**Ppn (Papilin) in Drosophila melanogaster**

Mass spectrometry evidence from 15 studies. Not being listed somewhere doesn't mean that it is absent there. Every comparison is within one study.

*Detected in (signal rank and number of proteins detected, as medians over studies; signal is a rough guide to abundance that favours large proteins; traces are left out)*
- female reproductive tract  rank 62 of 1700 (1 study)
- midgut  rank 120 of 1900 (2 studies, 110 to 120)
- trachea  rank 93 of 700 (1 study)
- male accessory gland  rank 210 of 1500 (1 study)
- head  rank 470 of 4600 (4 studies, 170 to 1000)
- testis  rank 680 of 5700 (1 study)
- whole body  rank 580 of 3100 (3 studies, 290 to 580)
- larva  rank 840 of 5100 (2 studies, 620 to 1100)
- prepupa  rank 1300 of 6900 (1 study)
- flight muscle  rank 1100 of 2200 (1 study)

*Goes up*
- fat body of third instar Drosophila melanogaster larvae; POLγ exonuclease-deficient mtDNA mutator vs tamas wild-type control: 1.8-fold (n=4)
- whole third instar Drosophila melanogaster larvae; POLγ exonuclease-deficient mtDNA mutator vs tamas wild-type control: 1.7-fold (n=4)

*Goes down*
- dissected guts of adult male Drosophila melanogaster; P. entomophila infection (16 h) vs uninfected: 1.6-fold (n=5)
- dissected guts of adult female Drosophila melanogaster; P. entomophila infection (16 h) vs uninfected: 2.5-fold (n=5)

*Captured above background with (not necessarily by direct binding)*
- NeutrAvidin pull-downs of biotinylated proteins from fat body of Drosophila melanogaster larvae 0 h after wing imaginal disc ablation; Golgi Mgat2-TurboID vs cytosolic V5-TurboID labeling: 5.6-fold (n=3)
- NeutrAvidin pull-downs of biotinylated proteins from fat body of Drosophila melanogaster larvae 0 h after wing imaginal disc ablation; ER BirA*G3-ER vs cytosolic V5-TurboID labeling: 17-fold (n=3)